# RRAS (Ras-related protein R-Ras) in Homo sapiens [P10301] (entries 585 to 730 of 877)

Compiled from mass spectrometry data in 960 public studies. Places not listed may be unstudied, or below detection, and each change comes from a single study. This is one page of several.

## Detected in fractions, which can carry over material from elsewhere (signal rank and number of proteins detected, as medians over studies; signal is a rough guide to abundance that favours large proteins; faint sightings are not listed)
lung adenocarcinoma cell lines, membranes  rank 300 of 2200 (1 study)
virions (Human betaherpesvirus 5 with Homo sapiens)  rank 320 of 2300 (2 studies, 250 to 380)
ARPE-19 cells, early endosomes  rank 340 of 2600 (1 study)
adipocytes, extracellular vesicles  rank 210 of 920 (1 study)
ARPE-19 cells, extracellular vesicles  rank 290 of 1700 (1 study)
breast adipose tissue, extracellular vesicles  rank 340 of 2300 (1 study)
AGS cells, extracellular vesicles (Homo sapiens with Helicobacter pylori)  rank 290 of 1600 (1 study)
brain microvessels, microvessels  rank 300 of 1600 (1 study)
omentum, extracellular matrix  rank 200 of 730 (1 study)
umbilical vein endothelial cells, mitochondria (Homo sapiens with Acinetobacter baumannii)  rank 380 of 2600 (1 study)
brain microvascular endothelial cells, extracellular vesicles  rank 290 of 1500 (1 study)
aorta, anion exchange late peak  rank 260 of 1200 (1 study)
placental mesenchymal stromal cells, extracellular vesicles  rank 230 of 880 (1 study)
engineered vascular tissue, soluble extract  rank 710 of 8100 (1 study)
lung, soluble fraction  rank 390 of 2300 (1 study)
NLF cells, plasma membrane  rank 540 of 4300 (1 study)
glomerulus, extracellular matrix-enriched fraction  rank 270 of 1100 (1 study)
PC-3 cells, extracellular vesicles  rank 400 of 2300 (2 studies, 110 to 690)
amniotic fluid, extracellular vesicles  rank 490 of 3400 (3 studies, 480 to 550)
H1299 cells, nuclear inclusions  rank 490 of 3300 (1 study)
aorta, whole extract  rank 300 of 1200 (1 study)
PANC-1 cells, culture medium  rank 350 of 1600 (1 study)
aorta, heparin cation exchange peak  rank 380 of 1900 (1 study)
AGS cells, extracellular vesicles  rank 350 of 1400 (1 study)
K562 cells, lysosomal insoluble fraction  rank 550 of 3600 (1 study)
K562 cells, lysosomes  rank 570 of 3700 (1 study)
COLO 205 cells, extracellular vesicles  rank 430 of 2100 (1 study)
brain microvascular endothelial cells, extracellular vesicles (Homo sapiens with Escherichia coli)  rank 330 of 1200 (1 study)
RPE-1 cells, cell-derived extracellular matrix  rank 330 of 1200 (1 study)
HIPEC cells, extracellular vesicles (Homo sapiens with Human betaherpesvirus 5)  rank 460 of 2300 (1 study)
endothelial cells, extracellular vesicles  rank 330 of 1100 (1 study)
DOK cells, migrasomes  rank 470 of 2300 (1 study)
HIPEC cells, extracellular vesicles  rank 480 of 2200 (1 study)
BJ fibroblasts, protein aggregates  rank 400 of 1500 (1 study)
kidney tubulointerstitium, cellular fraction  rank 460 of 2000 (1 study)
nasal epithelial cells, mucus  rank 660 of 4000 (1 study)
ARPE-19 cells, late endosomes  rank 510 of 2400 (1 study)
ASC52telo cells, extracellular vesicles  rank 650 of 3700 (1 study)
U2OS cells, mitochondrial membranes  rank 660 of 3600 (1 study)
blood plasma, extracellular vesicles  rank 530 of 2300 (2 studies)
white matter, extracellular vesicles  rank 650 of 3500 (1 study)
ascites, extracellular vesicles  rank 430 of 1500 (1 study)
iPSC-derived astrocytes, extracellular vesicles  rank 680 of 3600 (1 study)
fibroblasts, mitochondria  rank 560 of 2300 (1 study)
MDA-MB-231 cells, membranes  rank 770 of 4300 (1 study)
fibroblasts, organelles (Homo sapiens with Murine respirovirus)  rank 980 of 6700 (1 study)
fibroblasts, organelles  rank 1000 of 6700 (1 study)
seminal plasma, extracellular vesicles  rank 580 of 2200 (1 study)
Ewing sarcoma xenograft tumors, plasma membrane (Homo sapiens with Mus musculus)  rank 530 of 1800 (1 study)
iPSC-derived astrocytes, extracellular vesicles (Homo sapiens with JC polyomavirus)  rank 740 of 3600 (1 study)
glioblastoma cells, mitochondria-associated membranes  rank 1100 of 7500 (1 study)
bronchial epithelial cells, mucus  rank 810 of 4000 (1 study)
umbilical vein endothelial cells, mitochondria  rank 740 of 2900 (1 study)
IMR-90 cells, soluble fraction  rank 1200 of 7100 (1 study)
NBL-S cells, plasma membrane  rank 1000 of 4800 (1 study)
BEAS-2B cells, cytoplasm  rank 920 of 3800 (1 study)
HCT116 cells, nucleus  rank 1000 of 4700 (1 study)
LNCaP cells, extracellular vesicles  rank 940 of 3800 (1 study)
SH-SY5Y cells, plasma membrane  rank 1000 of 4600 (1 study)
foreskin fibroblasts, cytoplasm  rank 1200 of 5900 (1 study)
HCT116 cells, membranes  rank 970 of 3800 (1 study)
foreskin fibroblasts, nucleus  rank 1100 of 4500 (1 study)
U2OS cells, mitochondria-enriched membranes  rank 1100 of 3900 (1 study)
LAPC-4 cells, extracellular vesicles  rank 1400 of 5600 (1 study)
SK-N-BE(2)-C cells, plasma membrane  rank 1300 of 4900 (1 study)
NGP cells, plasma membrane  rank 1400 of 5500 (1 study)
fibroblasts, nucleus (Homo sapiens with Murine respirovirus)  rank 1700 of 6600 (1 study)
fibroblasts, nucleus  rank 1800 of 6600 (1 study)

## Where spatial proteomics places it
plasma membrane  U2OS cells, MRC-5 cells, HFFF2 cells, fibroblasts, liver, HEK293 cells, SGBS adipocytes, SGBS preadipocytes, iNeurons, A549 cells

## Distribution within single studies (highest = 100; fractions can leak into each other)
thyroid cancer cells 100, pleura cancer cell lines 75, kidney cancer cell lines 72, biliary tract cancer cell lines 65, down to haematopoietic and lymphoid cancer cell lines 13
BT-549 cells 100, HCC70 cells 94, MCF7 cells 69, HCC1937 cells 63, down to LCC2 cells 50
BT-549 cells 100, SUM185PE cells 81, MDA-MB-231 cells 81, HCC1937 cells 67, down to HCC2157 cells 31
hepatic stellate cells 100, liver sinusoidal endothelial cells 56, Kupffer cells 22, hepatocytes 2
foreskin fibroblasts 100, induced pluripotent stem cells 11, embryoid bodies 9
foreskin fibroblasts 100, embryoid bodies 43, embryonic stem cells 38
foreskin fibroblasts 100, embryoid bodies 54, embryonic stem cells 45
RPMI-7951 cells 100, G-361 cells 20, A375 cells 10, SK-MEL-3 cells 9, down to SK-MEL-1 cells 6
ALL-PO cells 100, TALL-104 cells 93, COG-LL-355h cells 87, COG-LL-394h cells 72, down to LC4-1 cells 18
MDA-MB-231 cells extracellular vesicles 100, MCF7 cells extracellular vesicles 74, ZR-75 cells extracellular vesicles 73, MDA-MB-453 cells extracellular vesicles 20
SU.86.86 cells 100, KYSE-270 cells 87, COR-L24 cells 25, TT cells 20
foreskin fibroblasts 100, embryonic stem cells 18
iPSC-derived endothelial cells 100, HUVEC 87, induced pluripotent stem cells 13
fractions of trophectoderm stem cells: extracellular vesicles 100, whole 5, nanovesicles 5
adipocytes 100, white adipose tissue 75, stromal vascular fraction 24
RPE1 cells 100, U2OS cells 79, HCT116 cells 50, HEK293T cells 23
SNU-387 cells 100, HLE cells 72, HLF cells 67, PLC/PRF/5 cells 32, down to HepG2 cells 13
NCI-H2030 cells 100, A431 cells 32, BLM cells 30, LPS141 cells 27, down to Jurkat cells 8
AsPC-1 cells 100, PANC-1 cells 40, SW1990 cells 35, HPAC cells 30, down to MIA PaCa-2 cells 16
GAMG cells 100, A549 cells 40, U2OS cells 29, Jurkat cells 10, down to HEK293 cells 1
GIN31 cells 100, astrocytes 49, GIN8 cells 18, GIN28 cells 15
GIN31 cells membranes 100, astrocytes membranes 51, GIN28 cells membranes 34, GIN8 cells membranes 27
KURAMOCHI cells 100, JHOC-5 cells 76, NIH:OVCAR-3 cells 74, CaOV3 cells 65, down to IGROV1 cells 27
gastric tumor stroma 100, gastric tumor tissue immune cells 29, gastric tumor tissue 20
fractions of DiFi cells: extracellular vesicles 100, heavy extracellular vesicles 26
MOLM-16 cells 100, K562 cells 39, NOMO-1 cells 34
BT-549 cells 100, MDA-MB-231 cells 93, MCF10A cells 16
fractions of MDA-MB-231 cells: small extracellular vesicles 100, motile vesicles 54, blebbisomes 50, large extracellular vesicles 38

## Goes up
6 Gy irradiation (48 h) vs untreated, in PBRM1 knockout cells — human 1BR3-hTERT immortalized fibroblasts — 1.6× (n=2)
TGS1 knockdown vs control shRNA — human acute myeloid leukaemia cells — 2.1× (n=3)
term vs second trimester gestation — extracellular vesicles isolated from human amniotic fluid — 3.9× (n=6)
50 µM morphine (24 h) vs untreated — extracellular vesicles released by primary human brain microvascular endothelial cells grown in culture — 2.1× (n=3)
100 µM morphine (24 h) vs untreated — extracellular vesicles released by primary human brain microvascular endothelial cells grown in culture — 2.3× (n=3)
BT-549 triple-negative breast cancer cells vs non-tumorigenic MCF-10A cells — human BT-549 breast cancer cells vs human MCF-10A breast epithelial cells — 6.2× (n=9)
tazemetostat vs DMSO, wild-type HIV-1 infection — human CD4+ T cells infected in vitro with wild-type HIV-1 — 1.5× (n=6)
doxycycline-induced EWSR1-ERG knockdown vs untreated — human CHLA-25 Ewing sarcoma cells with doxycycline-inducible EWSR1-ERG shRNA — 1.9× (n=3)
differentiated cells vs stem cells — differentiated epithelial cells of human colon organoids grown in vitro vs stem cells of human colon organoids grown in vitro — 1.8× (n=3)
Barrett's esophagus vs normal esophagus — esophageal biopsies from humans — 3.1× (n=5)
doxycycline-induced EWSR1-FLI1 knockdown vs untreated — human EW-22 Ewing sarcoma cells with doxycycline-inducible EWSR1-FLI1 shRNA — 2.1× (n=3)
doxycycline-induced EWSR1-ERG knockdown vs untreated — human EW-3 Ewing sarcoma cells with doxycycline-inducible EWSR1-ERG shRNA — 1.5× (n=3)
5 µM DDI199 (48 h) vs untreated — patient-derived GNS166 glioma stem cells — 3.9× (n=3)
5 µM FRB44 vs untreated — patient-derived GNS166 glioma stem cells cultured as adherent neural stem cell cultures — 2.2× (n=4)
5 µM FRB56 vs untreated — patient-derived GNS166 glioma stem cells cultured as adherent neural stem cell cultures — 2× (n=4)
TGFB1 (10 ng/mL, 48 h) vs untreated — human HCCLM3 hepatocellular carcinoma cells — 2.1× (n=3)
GTPBP8 knockout vs wild type — mitochondria isolated from human HEK293 cells — 2.1× (n=3)
COX6B1 knockout vs wild type — human HEK293 cells — 1.8× (n=3)
ATP5F1B knockout vs wild type — human HEK293 cells — 2.4× (n=3)
SDHA knockout vs control — human HEK293 cells — 2.4× (n=3)
chronic heat stress 39 °C for 4 days vs 37 °C, wild type — human HEK293T cells — 1.5× (n=3)
chronic heat stress 39 °C for 4 days vs 37 °C, Hsp90α knockout — human HEK293T cells — 1.6× (n=3)
chronic heat stress 39 °C for 4 days vs 37 °C, Hsp90β knockout — human HEK293T cells — 2.3× (n=3)
14 days on 3D PDMS scaffolds vs day 0 — CD34-positive hematopoietic stem cells from mobilized peripheral blood of healthy donors, expanded in vitro — 1.9× (n=4)
middle-dose deoxynivalenol vs DMSO vehicle — differentiated human HepaRG hepatocyte-like cells — 1.5× (n=4)
high-dose deoxynivalenol vs DMSO vehicle — differentiated human HepaRG hepatocyte-like cells — 1.7× (n=4)
serum-free substitute vs fetal bovine serum at seeding, 1 week culture — 3D spheroids of primary human hepatocytes — 1.7× (n=4)
PHD2 and GSTP1 double knockout vs control — human HT29 colorectal cancer cells — 1.7× (n=3)
ionizing radiation-induced senescence vs proliferating cells — human hTERT RPE-1 retinal pigment epithelial cells — 2.1× (n=4)
Zika virus infection vs mock, in empty-vector control cells — human Huh7.5 hepatoma cells transduced with lentivirus — 4.3× (n=4)
dengue virus 2 infection vs mock, in empty-vector control cells — human Huh7.5 hepatoma cells transduced with lentivirus — 5.8× (n=5)
replicative senescent vs proliferative — NP-40-insoluble fraction of human IMR90 lung fibroblasts — 1.5× (n=4)
Inflachromene (5 days) vs untreated — proliferative early-passage human IMR90 lung fibroblasts — 1.6× (n=3)
serum starvation (0.01% FBS, 1 day) vs complete medium — proliferative early-passage human IMR90 lung fibroblasts — 1.8× (n=3)
induced hepatocytes vs iPSCs, both control — induced hepatocytes differentiated from human iPSCs in culture vs human induced pluripotent stem cells — 2.4× (n=5)
ATG12 knockout vs wild type — day-12 induced neurons derived from human H9 embryonic stem cells — 1.3× (n=3)
day 60 vs day 5 of maturation, wild type — human iPSC-derived cardiomyocytes — 18× (n=3)
day 60 vs day 5 of maturation, cTnC D65A mutant — human iPSC-derived cardiomyocytes — 17× (n=3)
iPSC-derived endothelial cells (day 21) vs undifferentiated iPSCs — human iPSC-derived endothelial cells vs human induced pluripotent stem cells — 6.1× (n=3)
day 17 of differentiation vs day 0 — human induced pluripotent stem cells differentiated into keratinocytes in culture — 3.8× (n=5)
chronic BRAF-inhibitor resistant vs parental, both DMSO-treated — human K029A melanoma cells — 2.7× (n=3)
MYLIP knockdown vs non-targeting control — lysosomes isolated by Lyso-IP from human K562 CRISPRi cells (total lysosomal extract) — 1.5× (n=3)
LIN28A overexpression vs empty vector — human K562 cells stably transduced with a lentiviral vector — 1.6× (n=3)
differentiation day 4 (96 h) vs proliferating myoblasts (day -1) — immortalized human KM155C25 skeletal muscle satellite cells — 1.3× (n=3)
severe alcohol-related hepatitis vs healthy liver — RIPA-soluble protein fraction of human liver tissue — 2.3× (n=11)
alcohol-related cirrhosis vs healthy liver — RIPA-soluble protein fraction of human liver tissue — 2.5× (n=11)
10 nM R1881 vs ethanol vehicle — human LNCaP cells grown in charcoal-stripped serum medium — 4.1× (n=3)
M1 macrophages vs monocytes — monocyte-derived myeloid cells from healthy human blood donors vs monocytes from healthy human blood donors — 1.7× (n=3)